Targeted negative-mode metabolite panel in culture medium conditioned by human BT-474 breast cancer cells

This is the medium of BT-474 breast cancer cells. It is RPMI-1640 with dialysed fetal bovine serum, collected after 24 h on vehicle-treated cells. Metabolites were extracted in methanol and measured by targeted HILIC tandem mass spectrometry in negative mode.

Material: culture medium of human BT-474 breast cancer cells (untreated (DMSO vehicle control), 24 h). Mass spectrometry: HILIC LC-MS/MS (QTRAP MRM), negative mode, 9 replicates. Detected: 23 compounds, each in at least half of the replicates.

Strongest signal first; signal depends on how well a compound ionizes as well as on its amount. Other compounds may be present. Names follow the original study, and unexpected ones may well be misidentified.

- Glucose
- Glutamic acid
- Arginine
- Aspartic acid
- Cystine
- Phenylalanine
- Asparagine
- Formic acid
- myo-Inositol
- Lactic acid
- Alanine
- Malic acid
- Pyruvic acid
- 2-Oxoglutaric acid
- Folic acid
- Palmitoleic acid
- Taurine
- Succinic acid
- Fumaric acid
- Cysteine
- Citrulline
- Uric acid
- Riboflavin

Glucose, glutamic acid, arginine, aspartic acid and cystine lead the list, and all of them are RPMI-1640 components. Lactic and pyruvic acids are also detected and are likely released by the cells.